Sus scrofa PFN1 – Profilin

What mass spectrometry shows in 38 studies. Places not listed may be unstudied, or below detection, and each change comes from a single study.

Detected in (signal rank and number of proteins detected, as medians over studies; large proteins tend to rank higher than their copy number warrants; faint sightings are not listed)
• peripheral blood mononuclear cells  no. 6 of 2800 (1 study)
• jejunum  no. 14 of 3500 (1 study)
• jejunum (Sus scrofa domesticus with Porcine epidemic diarrhea virus)  no. 14 of 1300 (1 study)
• jejunum  no. 18 of 1300 (1 study)
• artery  no. 23 of 2100 (1 study)
• pancreatic ductal organoids  no. 47 of 8300 (1 study)
• proximal colon  no. 32 of 3500 (1 study)
• duodenum  no. 34 of 3500 (1 study)
• stomach pylorus  no. 34 of 3000 (1 study)
• distal colon  no. 39 of 3200 (1 study)
• ileum  no. 49 of 3300 (1 study)
• cecum  no. 56 of 3500 (1 study)
• airway leukocytes  no. 48 of 2400 (1 study)
• lung  no. 66 of 4200 (2 studies, 37 to 96)
• stomach fundus  no. 50 of 2400 (1 study)
• pituitary gland  no. 83 of 6400 (1 study)
• lung lower lobe  no. 61 of 3200 (1 study)
• lung upper lobe  no. 68 of 2900 (1 study)
• IPEC-J2 cells (Sus scrofa with Salmonella enterica)  no. 60 of 2100 (1 study)
• endometrium  no. 100 of 5100 (1 study)
• IPEC-J2 cells  no. 78 of 2000 (1 study)
• left atrium  no. 170 of 5200 (1 study)
• right atrium  no. 180 of 5200 (1 study)
• pancreas  no. 210 of 6500 (2 studies, 200 to 210)
• small intestine submucosa  no. 100 of 1300 (1 study)
• right ventricle  no. 200 of 5000 (1 study)
• bladder urothelium  no. 67 of 490 (1 study)
• skeletal muscle  no. 140 of 1900 (2 studies, 120 to 150)
• blood plasma  no. 120 of 1000 (1 study)
• anterior pituitary cells  no. 310 of 6400 (1 study)
• heart  no. 190 of 2400 (1 study)
• breast  no. 190 of 2200 (1 study)
• granulosa cells  no. 290 of 4300 (1 study)
• left ventricle  no. 370 of 5000 (1 study)
• heart  no. 260 of 1400 (1 study)
• articular cartilage  no. 160 of 520 (1 study)
• heart left ventricle  no. 270 of 1300 (1 study)
• vocal fold  no. 310 of 1600 (1 study)
• kidney  no. 520 of 3300 (1 study)
• caudate nucleus  no. 700 of 5100 (1 study)
• fermented sausage (Sus scrofa with Lactococcus lactis)  no. 450 of 1900 (1 study)
• sperm  no. 430 of 1800 (1 study)
• cerebral cortex  no. 760 of 4600 (1 study)
• glomerulus  no. 550 of 1400 (1 study)
• cerebrospinal fluid  no. 480 of 740 (1 study)
• oocytes  no. 1000 of 1700 (1 study)

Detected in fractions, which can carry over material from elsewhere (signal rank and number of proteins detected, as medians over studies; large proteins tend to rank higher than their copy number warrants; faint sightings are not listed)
• kidney, cytosol  no. 26 of 1600 (1 study)
• artery, decellularized extracellular matrix  no. 36 of 2400 (1 study)
• liver, cytosol  no. 26 of 1300 (1 study)
• blood serum, depleted of abundant proteins  no. 85 of 390 (1 study)
• gastric parietal cells, tubulovesicles  no. 220 of 2400 (1 study)
• liver, microsomes  no. 220 of 1800 (1 study)
• gastric parietal cells, stimulation-associated vesicles  no. 270 of 2400 (1 study)
• seminal plasma, extracellular vesicles  no. 240 of 1500 (4 studies, 180 to 280)
• liver, microsomes  no. 270 of 1600 (1 study)